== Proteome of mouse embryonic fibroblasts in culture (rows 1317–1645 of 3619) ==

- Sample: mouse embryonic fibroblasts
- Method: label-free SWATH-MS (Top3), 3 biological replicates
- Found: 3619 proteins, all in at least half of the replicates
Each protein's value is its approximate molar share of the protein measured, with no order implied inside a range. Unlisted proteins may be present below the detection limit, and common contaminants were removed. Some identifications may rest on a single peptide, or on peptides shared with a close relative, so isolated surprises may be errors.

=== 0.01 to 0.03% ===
{"Gene": "Abcd3", "Protein": "ATP-binding cassette sub-family D member 3"}
{"Gene": "Acbd3", "Protein": "Golgi resident protein GCP60"}
{"Gene": "Acot9", "Protein": "Acyl-coenzyme A thioesterase 9, mitochondrial"}
{"Gene": "Acsf2", "Protein": "Medium-chain acyl-CoA ligase ACSF2, mitochondrial"}
{"Gene": "Afdn", "Protein": "Afadin"}
{"Gene": "Agps", "Protein": "Alkyldihydroxyacetonephosphate synthase, peroxisomal"}
{"Gene": "Ahcyl1", "Protein": "S-adenosylhomocysteine hydrolase-like protein 1"}
{"Gene": "Aip", "Protein": "AH receptor-interacting protein"}
{"Gene": "Akap8", "Protein": "A-kinase anchor protein 8"}
{"Gene": "Alad", "Protein": "Delta-aminolevulinic acid dehydratase"}
{"Gene": "Aldh16a1", "Protein": "Aldehyde dehydrogenase family 16 member A1"}
{"Gene": "Aldh6a1", "Protein": "Methylmalonate-semialdehyde/malonate-semialdehyde dehydrogenase [acylating], mitochondrial"}
{"Gene": "Alg5", "Protein": "Dolichyl-phosphate beta-glucosyltransferase"}
{"Gene": "Ankrd17", "Protein": "Ankyrin repeat domain-containing protein 17"}
{"Gene": "Aoc1", "Protein": "Diamine oxidase [copper-containing]"}
{"Gene": "Ap1b1", "Protein": "AP-1 complex subunit beta-1"}
{"Gene": "Ap3b1", "Protein": "AP-3 complex subunit beta-1"}
{"Gene": "Apip", "Protein": "Methylthioribulose-1-phosphate dehydratase"}
{"Gene": "Apmap", "Protein": "Adipocyte plasma membrane-associated protein"}
{"Gene": "Apob", "Protein": "Apolipoprotein B-100"}
{"Gene": "Arf5", "Protein": "ADP-ribosylation factor 5"}
{"Gene": "Arf6", "Protein": "ADP-ribosylation factor 6"}
{"Gene": "Arl1", "Protein": "ADP-ribosylation factor-like protein 1"}
{"Gene": "Arl2", "Protein": "ADP-ribosylation factor-like protein 2"}
{"Gene": "Arl6ip5", "Protein": "PRA1 family protein 3"}
{"Gene": "Arl8b", "Protein": "ADP-ribosylation factor-like protein 8B"}
{"Gene": "Armc10", "Protein": "Armadillo repeat-containing protein 10"}
{"Gene": "Arpc5l", "Protein": "Actin-related protein 2/3 complex subunit 5-like protein"}
{"Gene": "Arpin", "Protein": "Arpin"}
{"Gene": "Asl", "Protein": "Argininosuccinate lyase"}
{"Gene": "Asph", "Protein": "Aspartyl/asparaginyl beta-hydroxylase"}
{"Gene": "Atp6v0d1", "Protein": "V-type proton ATPase subunit d 1"}
{"Gene": "Atp6v1e1", "Protein": "V-type proton ATPase subunit E 1"}
{"Gene": "Atxn10", "Protein": "Ataxin-10"}
{"Gene": "Atxn7l3b", "Protein": "Ataxin-7-like protein 3B"}
{"Gene": "B2m", "Protein": "Beta-2-microglobulin"}
{"Gene": "Baiap2", "Protein": "BAR/IMD domain-containing adapter protein 2"}
{"Gene": "Baiap2l1", "Protein": "BAR/IMD domain-containing adapter protein 2-like 1"}
{"Gene": "Bcas2", "Protein": "Pre-mRNA-splicing factor SPF27"}
{"Gene": "Bcat2", "Protein": "Branched-chain-amino-acid aminotransferase, mitochondrial"}
{"Gene": "Cacna1s", "Protein": "Voltage-dependent L-type calcium channel subunit alpha-1S"}
{"Gene": "Carhsp1", "Protein": "Calcium-regulated heat stable protein 1"}
{"Gene": "Cbr1", "Protein": "Carbonyl reductase [NADPH] 1"}
{"Gene": "Ccdc171", "Protein": "Coiled-coil domain-containing protein 171"}
{"Gene": "Cd2ap", "Protein": "CD2-associated protein"}
{"Gene": "Cdipt", "Protein": "CDP-diacylglycerol--inositol 3-phosphatidyltransferase"}
{"Gene": "Cgn", "Protein": "Cingulin"}
{"Gene": "Chchd3", "Protein": "MICOS complex subunit Mic19"}
{"Gene": "Chmp4b", "Protein": "Charged multivesicular body protein 4b"}
{"Gene": "Chordc1", "Protein": "Cysteine and histidine-rich domain-containing protein 1"}
{"Gene": "Chp1", "Protein": "Calcineurin B homologous protein 1"}
{"Gene": "Clint1", "Protein": "Clathrin interactor 1"}
{"Gene": "Clptm1", "Protein": "Putative lipid scramblase CLPTM1"}
{"Gene": "Clpx", "Protein": "ATP-dependent clpX-like chaperone, mitochondrial"}
{"Gene": "Cluh", "Protein": "Clustered mitochondria protein homolog"}
{"Gene": "Cndp2", "Protein": "Cytosolic non-specific dipeptidase"}
{"Gene": "Cnih4", "Protein": "Protein cornichon homolog 4"}
{"Gene": "Col18a1", "Protein": "Collagen alpha-1(XVIII) chain"}
{"Gene": "Col4a1", "Protein": "Collagen alpha-1(IV) chain"}
{"Gene": "Col4a2", "Protein": "Collagen alpha-2(IV) chain"}
{"Gene": "Cops3", "Protein": "COP9 signalosome complex subunit 3"}
{"Gene": "Cotl1", "Protein": "Coactosin-like protein"}
{"Gene": "Cpne3", "Protein": "Copine-3"}
{"Gene": "Cpsf3", "Protein": "Cleavage and polyadenylation specificity factor subunit 3"}
{"Gene": "Cpt1a", "Protein": "Carnitine O-palmitoyltransferase 1, liver isoform"}
{"Gene": "Crk", "Protein": "Adapter molecule crk"}
{"Gene": "Ctnna2", "Protein": "Catenin alpha-2"}
{"Gene": "Ctnnbl1", "Protein": "Beta-catenin-like protein 1"}
{"Gene": "Ctsa", "Protein": "Lysosomal protective protein"}
{"Gene": "Ctsz", "Protein": "Cathepsin Z"}
{"Gene": "Cul1", "Protein": "Cullin-1"}
{"Gene": "Cxadr", "Protein": "Coxsackievirus and adenovirus receptor homolog"}
{"Gene": "Cyb5a", "Protein": "Cytochrome b5"}
{"Gene": "Dcps", "Protein": "m7GpppX diphosphatase"}
{"Gene": "Ddah1", "Protein": "N(G),N(G)-dimethylarginine dimethylaminohydrolase 1"}
{"Gene": "Ddi2", "Protein": "Protein DDI1 homolog 2"}
{"Gene": "Dnm2", "Protein": "Dynamin-2"}
{"Gene": "Dpf2", "Protein": "Zinc finger protein ubi-d4"}
{"Gene": "Dsp", "Protein": "Desmoplakin"}
{"Gene": "Dync1li2", "Protein": "Cytoplasmic dynein 1 light intermediate chain 2"}
{"Gene": "Edf1", "Protein": "Endothelial differentiation-related factor 1"}
{"Gene": "Eef1e1", "Protein": "Eukaryotic translation elongation factor 1 epsilon-1"}
{"Gene": "Emc7", "Protein": "Endoplasmic reticulum membrane protein complex subunit 7"}
{"Gene": "Emc8", "Protein": "ER membrane protein complex subunit 8"}
{"Gene": "Emg1", "Protein": "Ribosomal RNA small subunit methyltransferase NEP1"}
{"Gene": "Emilin1", "Protein": "EMILIN-1"}
{"Gene": "Eny2", "Protein": "Transcription and mRNA export factor ENY2"}
{"Gene": "Epha2", "Protein": "Ephrin type-A receptor 2"}
{"Gene": "Ephx2", "Protein": "Bifunctional epoxide hydrolase 2"}
{"Gene": "Erlin1", "Protein": "Erlin-1"}
{"Gene": "Erlin2", "Protein": "Erlin-2"}
{"Gene": "Etfdh", "Protein": "Electron transfer flavoprotein-ubiquinone oxidoreductase, mitochondrial"}
{"Gene": "Ethe1", "Protein": "Persulfide dioxygenase ETHE1, mitochondrial"}
{"Gene": "Exosc2", "Protein": "Exosome complex component RRP4"}
{"Gene": "Exosc9", "Protein": "Exosome complex component RRP45"}
{"Gene": "Fads2", "Protein": "Acyl-CoA 6-desaturase"}
{"Gene": "Fahd1", "Protein": "Oxaloacetate tautomerase FAHD1, mitochondrial"}
{"Gene": "Fam98b", "Protein": "Protein FAM98B"}
{"Gene": "Far1", "Protein": "Fatty acyl-CoA reductase 1"}
{"Gene": "Fkbp5", "Protein": "Peptidyl-prolyl cis-trans isomerase FKBP5"}
{"Gene": "Gapvd1", "Protein": "GTPase-activating protein and VPS9 domain-containing protein 1"}
{"Gene": "Gcdh", "Protein": "Glutaryl-CoA dehydrogenase, mitochondrial"}
{"Gene": "Gclm", "Protein": "Glutamate--cysteine ligase regulatory subunit"}
{"Gene": "Gfpt1", "Protein": "Glutamine--fructose-6-phosphate aminotransferase [isomerizing] 1"}
{"Gene": "Gfus", "Protein": "GDP-L-fucose synthase"}
{"Gene": "Ggt1", "Protein": "Glutathione hydrolase 1 proenzyme"}
{"Gene": "Glrx5", "Protein": "Glutaredoxin-related protein 5, mitochondrial"}
{"Gene": "Glyr1", "Protein": "Cytokine-like nuclear factor N-PAC"}
{"Gene": "Gmfb", "Protein": "Glia maturation factor beta"}
{"Gene": "Gnai3", "Protein": "Guanine nucleotide-binding protein G(i) subunit alpha-3"}
{"Gene": "Gns", "Protein": "N-acetylglucosamine-6-sulfatase"}
{"Gene": "Gpd1l", "Protein": "Glycerol-3-phosphate dehydrogenase 1-like protein"}
{"Gene": "Grhpr", "Protein": "Glyoxylate reductase/hydroxypyruvate reductase"}
{"Gene": "Grn", "Protein": "Progranulin"}
{"Gene": "Grwd1", "Protein": "Glutamate-rich WD repeat-containing protein 1"}
{"Gene": "Gsdmd", "Protein": "Gasdermin-D"}
{"Gene": "Gtf2b", "Protein": "Transcription initiation factor IIB"}
{"Gene": "Hacd3", "Protein": "Very-long-chain (3R)-3-hydroxyacyl-CoA dehydratase 3"}
{"Gene": "Hbb-b1", "Protein": "Hemoglobin subunit beta-1"}
{"Gene": "Hexb", "Protein": "Beta-hexosaminidase subunit beta"}
{"Gene": "Hgs", "Protein": "Hepatocyte growth factor-regulated tyrosine kinase substrate"}
{"Gene": "Hic2", "Protein": "Hypermethylated in cancer 2 protein"}
{"Gene": "Hmox2", "Protein": "Heme oxygenase 2"}
{"Gene": "Hnrnpul1", "Protein": "Heterogeneous nuclear ribonucleoprotein U-like protein 1"}
{"Gene": "Hpcal1", "Protein": "Hippocalcin-like protein 1"}
{"Gene": "Hspbp1", "Protein": "Hsp70-binding protein 1"}
{"Gene": "Huwe1", "Protein": "E3 ubiquitin-protein ligase HUWE1"}
{"Gene": "Iars2", "Protein": "Isoleucine--tRNA ligase, mitochondrial"}
{"Gene": "Idh1", "Protein": "Isocitrate dehydrogenase [NADP] cytoplasmic"}
{"Gene": "Ik", "Protein": "Protein Red"}
{"Gene": "Impdh1", "Protein": "Inosine-5'-monophosphate dehydrogenase 1"}
{"Gene": "Itgav", "Protein": "Integrin alpha-V"}
{"Gene": "Ivd", "Protein": "Isovaleryl-CoA dehydrogenase, mitochondrial"}
{"Gene": "Kif2a", "Protein": "Kinesin-like protein KIF2A"}
{"Gene": "Ktn1", "Protein": "Kinectin"}
{"Gene": "Lamtor2", "Protein": "Ragulator complex protein LAMTOR2"}
{"Gene": "Larp7", "Protein": "La-related protein 7"}
{"Gene": "Ldlr", "Protein": "Low-density lipoprotein receptor"}
{"Gene": "Letm1", "Protein": "Mitochondrial proton/calcium exchanger protein"}
{"Gene": "Lgals3bp", "Protein": "Galectin-3-binding protein"}
{"Gene": "Lgals9", "Protein": "Galectin-9"}
{"Gene": "Lims1", "Protein": "LIM and senescent cell antigen-like-containing domain protein 1"}
{"Gene": "Lmnb2", "Protein": "Lamin-B2"}
{"Gene": "Lpcat3", "Protein": "Lysophospholipid acyltransferase 5"}
{"Gene": "Lrrfip1", "Protein": "Leucine-rich repeat flightless-interacting protein 1"}
{"Gene": "Lsm4", "Protein": "U6 snRNA-associated Sm-like protein LSm4"}
{"Gene": "Luc7l2", "Protein": "Putative RNA-binding protein Luc7-like 2"}
{"Gene": "Luc7l3", "Protein": "Luc7-like protein 3"}
{"Gene": "Lum", "Protein": "Lumican"}
{"Gene": "Lxn", "Protein": "Latexin"}
{"Gene": "Map2k1", "Protein": "Dual specificity mitogen-activated protein kinase kinase 1"}
{"Gene": "Mcmbp", "Protein": "Mini-chromosome maintenance complex-binding protein"}
{"Gene": "Mecr", "Protein": "Enoyl-[acyl-carrier-protein] reductase, mitochondrial"}
{"Gene": "Mfge8", "Protein": "Lactadherin"}
{"Gene": "Mical1", "Protein": "[F-actin]-monooxygenase MICAL1"}
{"Gene": "Mlec", "Protein": "Malectin"}
{"Gene": "Mogs", "Protein": "Mannosyl-oligosaccharide glucosidase"}
{"Gene": "Mprip", "Protein": "Myosin phosphatase Rho-interacting protein"}
{"Gene": "Mri1", "Protein": "Methylthioribose-1-phosphate isomerase"}
{"Gene": "Mrpl11", "Protein": "Large ribosomal subunit protein uL11m"}
{"Gene": "Mrpl2", "Protein": "Large ribosomal subunit protein uL2m"}
{"Gene": "Mrpl38", "Protein": "Large ribosomal subunit protein mL38"}
{"Gene": "Mrpl47", "Protein": "Large ribosomal subunit protein uL29m"}
{"Gene": "Mrps22", "Protein": "Small ribosomal subunit protein mS22"}
{"Gene": "Mrps23", "Protein": "Small ribosomal subunit protein mS23"}
{"Gene": "Mtarc2", "Protein": "Mitochondrial amidoxime reducing component 2"}
{"Gene": "Mthfd2", "Protein": "Bifunctional methylenetetrahydrofolate dehydrogenase/cyclohydrolase, mitochondrial"}
{"Gene": "Mtx2", "Protein": "Metaxin-2"}
{"Gene": "Muc2", "Protein": "Mucin-2"}
{"Gene": "Myh10", "Protein": "Myosin-10"}
{"Gene": "Myo6", "Protein": "Unconventional myosin-VI"}
{"Gene": "Naa25", "Protein": "N-alpha-acetyltransferase 25, NatB auxiliary subunit"}
{"Gene": "Naga", "Protein": "Alpha-N-acetylgalactosaminidase"}
{"Gene": "Nap1l4", "Protein": "Nucleosome assembly protein 1-like 4"}
{"Gene": "Naxe", "Protein": "NAD(P)H-hydrate epimerase"}
{"Gene": "Ncaph", "Protein": "Condensin complex subunit 2"}
{"Gene": "Ncbp1", "Protein": "Nuclear cap-binding protein subunit 1"}
{"Gene": "Nckap1", "Protein": "Nck-associated protein 1"}
{"Gene": "Ndufa13", "Protein": "NADH dehydrogenase [ubiquinone] 1 alpha subcomplex subunit 13"}
{"Gene": "Ndufa8", "Protein": "NADH dehydrogenase [ubiquinone] 1 alpha subcomplex subunit 8"}
{"Gene": "Ndufb11", "Protein": "NADH dehydrogenase [ubiquinone] 1 beta subcomplex subunit 11, mitochondrial"}
{"Gene": "Ndufb8", "Protein": "NADH dehydrogenase [ubiquinone] 1 beta subcomplex subunit 8, mitochondrial"}
{"Gene": "Ndufb9", "Protein": "NADH dehydrogenase [ubiquinone] 1 beta subcomplex subunit 9"}
{"Gene": "Ndufs4", "Protein": "NADH dehydrogenase [ubiquinone] iron-sulfur protein 4, mitochondrial"}
{"Gene": "Ndufs5", "Protein": "NADH dehydrogenase [ubiquinone] iron-sulfur protein 5"}
{"Gene": "Nfkb1", "Protein": "Nuclear factor NF-kappa-B p105 subunit"}
{"Gene": "Nid2", "Protein": "Nidogen-2"}
{"Gene": "Nif3l1", "Protein": "NIF3-like protein 1"}
{"Gene": "Nit2", "Protein": "Omega-amidase NIT2"}
{"Gene": "Nploc4", "Protein": "Nuclear protein localization protein 4 homolog"}
{"Gene": "Nsdhl", "Protein": "Sterol-4-alpha-carboxylate 3-dehydrogenase, decarboxylating"}
{"Gene": "Nt5c3b", "Protein": "7-methylguanosine phosphate-specific 5'-nucleotidase"}
{"Gene": "Nudcd1", "Protein": "NudC domain-containing protein 1"}
{"Gene": "Nup133", "Protein": "Nuclear pore complex protein Nup133"}
{"Gene": "Nup54", "Protein": "Nuclear pore complex protein Nup54"}
{"Gene": "Nup62", "Protein": "Nuclear pore glycoprotein p62"}
{"Gene": "Nxf1", "Protein": "Nuclear RNA export factor 1"}
{"Gene": "Ociad1", "Protein": "OCIA domain-containing protein 1"}
{"Gene": "Ogt", "Protein": "UDP-N-acetylglucosamine--peptide N-acetylglucosaminyltransferase 110 kDa subunit"}
{"Gene": "Ostf1", "Protein": "Osteoclast-stimulating factor 1"}
{"Gene": "Otud4", "Protein": "OTU domain-containing protein 4"}
{"Gene": "Paip1", "Protein": "Polyadenylate-binding protein-interacting protein 1"}
{"Gene": "Papss2", "Protein": "Bifunctional 3'-phosphoadenosine 5'-phosphosulfate synthase 2"}
{"Gene": "Parva", "Protein": "Alpha-parvin"}
{"Gene": "Pgm1", "Protein": "Phosphoglucomutase-1"}
{"Gene": "Pgm2", "Protein": "Phosphopentomutase"}
{"Gene": "Pgm3", "Protein": "Phosphoacetylglucosamine mutase"}
{"Gene": "Pgrmc1", "Protein": "Membrane-associated progesterone receptor component 1"}
{"Gene": "Phpt1", "Protein": "14 kDa phosphohistidine phosphatase"}
{"Gene": "Picalm", "Protein": "Phosphatidylinositol-binding clathrin assembly protein"}
{"Gene": "Pin4", "Protein": "Peptidyl-prolyl cis-trans isomerase NIMA-interacting 4"}
{"Gene": "Pitpnb", "Protein": "Phosphatidylinositol transfer protein beta isoform"}
{"Gene": "Plod3", "Protein": "Multifunctional procollagen lysine hydroxylase and glycosyltransferase LH3"}
{"Gene": "Pmm2", "Protein": "Phosphomannomutase 2"}
{"Gene": "Pmpca", "Protein": "Mitochondrial-processing peptidase subunit alpha"}
{"Gene": "Poldip3", "Protein": "Polymerase delta-interacting protein 3"}
{"Gene": "Polr1c", "Protein": "DNA-directed RNA polymerases I and III subunit RPAC1"}
{"Gene": "Polr2a", "Protein": "DNA-directed RNA polymerase II subunit RPB1"}
{"Gene": "Polr2c", "Protein": "DNA-directed RNA polymerase II subunit RPB3"}
{"Gene": "Polr2e", "Protein": "DNA-directed RNA polymerases I, II, and III subunit RPABC1"}
{"Gene": "Ppp2r1b", "Protein": "Serine/threonine-protein phosphatase 2A 65 kDa regulatory subunit A beta isoform"}
{"Gene": "Ppp2r5c", "Protein": "Serine/threonine-protein phosphatase 2A 56 kDa regulatory subunit gamma isoform"}
{"Gene": "Praf2", "Protein": "PRA1 family protein 2"}
{"Gene": "Prkar2a", "Protein": "cAMP-dependent protein kinase type II-alpha regulatory subunit"}
{"Gene": "Prpf4", "Protein": "U4/U6 small nuclear ribonucleoprotein Prp4"}
{"Gene": "Prps2", "Protein": "Ribose-phosphate pyrophosphokinase 2"}
{"Gene": "Prrc2c", "Protein": "Protein PRRC2C"}
{"Gene": "Psmf1", "Protein": "Proteasome inhibitor PI31 subunit"}
{"Gene": "Psmg1", "Protein": "Proteasome assembly chaperone 1"}
{"Gene": "Ptpn11", "Protein": "Tyrosine-protein phosphatase non-receptor type 11"}
{"Gene": "Pura", "Protein": "Transcriptional activator protein Pur-alpha"}
{"Gene": "Pwp2", "Protein": "Periodic tryptophan protein 2 homolog"}
{"Gene": "Pxn", "Protein": "Paxillin"}
{"Gene": "Pycr2", "Protein": "Pyrroline-5-carboxylate reductase 2"}
{"Gene": "Qki", "Protein": "KH domain-containing RNA-binding protein QKI"}
{"Gene": "Rab9a", "Protein": "Ras-related protein Rab-9A"}
{"Gene": "Rabggta", "Protein": "Geranylgeranyl transferase type-2 subunit alpha"}
{"Gene": "Rad21", "Protein": "Double-strand-break repair protein rad21 homolog"}
{"Gene": "Rae1", "Protein": "mRNA export factor"}
{"Gene": "Rap1a", "Protein": "Ras-related protein Rap-1A"}
{"Gene": "Rdx", "Protein": "Radixin"}
{"Gene": "Rer1", "Protein": "Protein RER1"}
{"Gene": "Rfc5", "Protein": "Replication factor C subunit 5"}
{"Gene": "Rnmt", "Protein": "mRNA cap guanine-N(7) methyltransferase"}
{"Gene": "Rnpep", "Protein": "Aminopeptidase B"}
{"Gene": "Rprd1b", "Protein": "Regulation of nuclear pre-mRNA domain-containing protein 1B"}
{"Gene": "Rrp12", "Protein": "RRP12-like protein"}
{"Gene": "RtcA", "Protein": "RNA 3'-terminal phosphate cyclase"}
{"Gene": "Rwdd1", "Protein": "RWD domain-containing protein 1"}
{"Gene": "Sap18", "Protein": "Histone deacetylase complex subunit SAP18"}
{"Gene": "Sart1", "Protein": "U4/U6.U5 tri-snRNP-associated protein 1"}
{"Gene": "Scamp3", "Protein": "Secretory carrier-associated membrane protein 3"}
{"Gene": "Scfd1", "Protein": "Sec1 family domain-containing protein 1"}
{"Gene": "Scp2", "Protein": "Sterol carrier protein 2"}
{"Gene": "Sec23a", "Protein": "Protein transport protein Sec23A"}
{"Gene": "Sec23ip", "Protein": "SEC23-interacting protein"}
{"Gene": "Sec24a", "Protein": "Protein transport protein Sec24A"}
{"Gene": "Sec63", "Protein": "Translocation protein SEC63 homolog"}
{"Gene": "Seh1l", "Protein": "Nucleoporin SEH1"}
{"Gene": "Sfxn3", "Protein": "Sideroflexin-3"}
{"Gene": "Sgpl1", "Protein": "Sphingosine-1-phosphate lyase 1"}
{"Gene": "Sh3bgrl3", "Protein": "SH3 domain-binding glutamic acid-rich-like protein 3"}
{"Gene": "Sh3gl1", "Protein": "Endophilin-A2"}
{"Gene": "Sh3glb1", "Protein": "Endophilin-B1"}
{"Gene": "Slc25a1", "Protein": "Tricarboxylate transport protein, mitochondrial"}
{"Gene": "Slc25a20", "Protein": "Mitochondrial carnitine/acylcarnitine carrier protein"}
{"Gene": "Slc2a2", "Protein": "Solute carrier family 2, facilitated glucose transporter member 2"}
{"Gene": "Slc7a1", "Protein": "High affinity cationic amino acid transporter 1"}
{"Gene": "Slirp", "Protein": "SRA stem-loop-interacting RNA-binding protein, mitochondrial"}
{"Gene": "Slmap", "Protein": "Sarcolemmal membrane-associated protein"}
{"Gene": "Smarcc1", "Protein": "SWI/SNF complex subunit SMARCC1"}
{"Gene": "Smndc1", "Protein": "Survival of motor neuron-related-splicing factor 30"}
{"Gene": "Snrpb2", "Protein": "U2 small nuclear ribonucleoprotein B''"}
{"Gene": "Snrpf", "Protein": "Small nuclear ribonucleoprotein F"}
{"Gene": "Snx4", "Protein": "Sorting nexin-4"}
{"Gene": "Snx6", "Protein": "Sorting nexin-6"}
{"Gene": "Sorbs2", "Protein": "Sorbin and SH3 domain-containing protein 2"}
{"Gene": "Spag7", "Protein": "Sperm-associated antigen 7"}
{"Gene": "Spcs2", "Protein": "Signal peptidase complex subunit 2"}
{"Gene": "Sqor", "Protein": "Sulfide:quinone oxidoreductase, mitochondrial"}
{"Gene": "Sqstm1", "Protein": "Sequestosome-1"}
{"Gene": "Src", "Protein": "Proto-oncogene tyrosine-protein kinase Src"}
{"Gene": "Srp9", "Protein": "Signal recognition particle 9 kDa protein"}
{"Gene": "Srprb", "Protein": "Signal recognition particle receptor subunit beta"}
{"Gene": "Srrm1", "Protein": "Serine/arginine repetitive matrix protein 1"}
{"Gene": "Stub1", "Protein": "E3 ubiquitin-protein ligase CHIP"}
{"Gene": "Syne1", "Protein": "Nesprin-1"}
{"Gene": "Synm", "Protein": "Synemin"}
{"Gene": "Tbcd", "Protein": "Tubulin-specific chaperone D"}
{"Gene": "Tbl3", "Protein": "Transducin beta-like protein 3"}
{"Gene": "Tecr", "Protein": "Very-long-chain enoyl-CoA reductase"}
{"Gene": "Tfam", "Protein": "Transcription factor A, mitochondrial"}
{"Gene": "Tgfb1i1", "Protein": "Transforming growth factor beta-1-induced transcript 1 protein"}
{"Gene": "Thumpd1", "Protein": "THUMP domain-containing protein 1"}
{"Gene": "Timm8a1", "Protein": "Mitochondrial import inner membrane translocase subunit Tim8 A"}
{"Gene": "Timm8b", "Protein": "Mitochondrial import inner membrane translocase subunit Tim8 B"}
{"Gene": "Timm9", "Protein": "Mitochondrial import inner membrane translocase subunit Tim9"}
{"Gene": "Tmx3", "Protein": "Protein disulfide-isomerase TMX3"}
{"Gene": "Trappc3", "Protein": "Trafficking protein particle complex subunit 3"}
{"Gene": "Trip10", "Protein": "Cdc42-interacting protein 4"}
{"Gene": "Tsfm", "Protein": "Elongation factor Ts, mitochondrial"}
{"Gene": "Tsg101", "Protein": "Tumor susceptibility gene 101 protein"}
{"Gene": "Tsr1", "Protein": "Pre-rRNA-processing protein TSR1 homolog"}
{"Gene": "Tubb1", "Protein": "Tubulin beta-1 chain"}
{"Gene": "Tubb4a", "Protein": "Tubulin beta-4A chain"}
{"Gene": "Twf2", "Protein": "Twinfilin-2"}
{"Gene": "Tyms", "Protein": "Thymidylate synthase"}
{"Gene": "Uba3", "Protein": "NEDD8-activating enzyme E1 catalytic subunit"}
{"Gene": "Uba6", "Protein": "Ubiquitin-like modifier-activating enzyme 6"}
{"Gene": "Ubap2", "Protein": "Ubiquitin-associated protein 2"}
{"Gene": "Ubqln1", "Protein": "Ubiquilin-1"}
{"Gene": "Ubtf", "Protein": "Nucleolar transcription factor 1"}
{"Gene": "Uchl3", "Protein": "Ubiquitin carboxyl-terminal hydrolase isozyme L3"}
{"Gene": "Uck2", "Protein": "Uridine-cytidine kinase 2"}
{"Gene": "Uqcr10", "Protein": "Cytochrome b-c1 complex subunit 9"}
{"Gene": "Usp10", "Protein": "Ubiquitin carboxyl-terminal hydrolase 10"}
{"Gene": "Vamp8", "Protein": "Vesicle-associated membrane protein 8"}
{"Gene": "Vps25", "Protein": "Vacuolar protein-sorting-associated protein 25"}
{"Gene": "Vps4b", "Protein": "Vacuolar protein sorting-associated protein 4B"}
{"Gene": "Vta1", "Protein": "Vacuolar protein sorting-associated protein VTA1 homolog"}
{"Gene": "Vti1b", "Protein": "Vesicle transport through interaction with t-SNAREs homolog 1B"}
{"Gene": "Wdr5", "Protein": "WD repeat-containing protein 5"}
{"Gene": "Wdr74", "Protein": "WD repeat-containing protein 74"}
{"Gene": "Xirp2", "Protein": "Xin actin-binding repeat-containing protein 2"}
{"Gene": "Xpot", "Protein": "Exportin-T"}
{"Gene": "Xrcc5", "Protein": "X-ray repair cross-complementing protein 5"}
{"Gene": "Ythdf3", "Protein": "YTH domain-containing family protein 3"}
{"Gene": "Zc3hav1", "Protein": "Zinc finger CCCH-type antiviral protein 1"}
{"Gene": "Zranb2", "Protein": "Zinc finger Ran-binding domain-containing protein 2"}